## Organic acids and sugar phosphates in cultured mouse macrophages not exposed to dead cells (4 h, negative ion mode)

Mouse macrophages kept in culture without dead cells served as controls in an experiment on the engulfment of necrotic Jurkat T cells. Their intracellular metabolites were measured by liquid chromatography–mass spectrometry in negative ion mode, which captures acids, sugars and phosphorylated intermediates of glycolysis and the citric acid cycle.

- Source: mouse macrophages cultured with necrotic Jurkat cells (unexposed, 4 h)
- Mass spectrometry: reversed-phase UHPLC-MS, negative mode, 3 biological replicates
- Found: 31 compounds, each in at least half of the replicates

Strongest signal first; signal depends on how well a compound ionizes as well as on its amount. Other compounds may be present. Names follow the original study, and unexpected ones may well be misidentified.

Rank	Name
1	Pyrophosphate
2	Lactic acid
3	Glucose
4	Itaconic acid
5	Citric acid
6	Phosphoethanolamine
7	Malic acid
8	Glucose 6-phosphate
9	Pyruvic acid
10	2-Hydroxyglutaric acid or Citramalic acid
11	Glucono-1,5-lactone
12	Glyceraldehyde 3-phosphate or Dihydroxyacetone phosphate
13	Uracil
14	Oxaloacetic acid
15	Uric acid
16	Glutathione
17	Ascorbic acid
18	Fructose 1,6-bisphosphate
19	Succinic acid
20	2-Oxoadipic acid
21	Sedoheptulose 1-phosphate
22	Ribose 1-phosphate
23	cIMP
24	Ornithine
25	9-Oxononanoic acid
26	Maltose
27	N-Formylkynurenine
28	N-Glycolylneuraminic acid
29	Glycerol 3-phosphate
30	Fumaric acid
31	UTP

Pyrophosphate gives by far the largest signal, and lactate, glucose and glycolytic phosphates follow. Itaconic acid is prominent; it is made by macrophages from the citric acid cycle intermediate cis-aconitate by the enzyme IRG1 (ACOD1).